NDUFV2 – NADH dehydrogenase [ubiquinone] flavoprotein 2, mitochondrial in Macaca mulatta [F7HLZ3]

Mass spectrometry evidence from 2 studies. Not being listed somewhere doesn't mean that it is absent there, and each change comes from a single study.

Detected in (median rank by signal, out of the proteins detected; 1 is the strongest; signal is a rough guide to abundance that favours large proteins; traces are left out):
- heart	no. 170 of 3300 (1 study)
- supramarginal gyrus	no. 390 of 6200 (1 study)
- hippocampus	no. 410 of 5800 (1 study)
- skeletal muscle	no. 290 of 2000 (1 study)
- duodenum	no. 500 of 5900 (1 study)
- frontal pole	no. 530 of 6000 (1 study)
- cecum	no. 560 of 6500 (1 study)
- superior temporal gyrus	no. 540 of 6000 (1 study)
- dorsolateral prefrontal cortex	no. 260 of 1100 (1 study)
- primary visual cortex	no. 280 of 1200 (1 study)
- thymus	no. 660 of 6800 (1 study)
- skin of back	no. 620 of 5300 (1 study)
- kidney	no. 710 of 5900 (1 study)
- pituitary gland	no. 790 of 7200 (1 study)
- entorhinal cortex	no. 350 of 1300 (1 study)
- carotid artery	no. 710 of 4500 (1 study)
- hypothalamus	no. 840 of 6100 (1 study)
- pancreas	no. 790 of 5300 (1 study)
- adrenal gland	no. 980 of 7100 (1 study)
- stomach	no. 950 of 6600 (1 study)
- uterus	no. 820 of 4800 (1 study)
- facial skin	no. 700 of 3400 (1 study)
- thyroid gland	no. 880 of 5000 (1 study)
- fallopian tube	no. 1000 of 6400 (1 study)
- liver	no. 900 of 4900 (1 study)
- ileocecum	no. 1200 of 5300 (1 study)
- femoral artery	no. 1000 of 3500 (1 study)
- ovary	no. 1400 of 4400 (1 study)
- femoral vein	no. 1200 of 3300 (1 study)
- aortic arch	no. 1500 of 4800 (1 study)
- lung	no. 1800 of 6200 (1 study)
- spleen	no. 2400 of 6400 (1 study)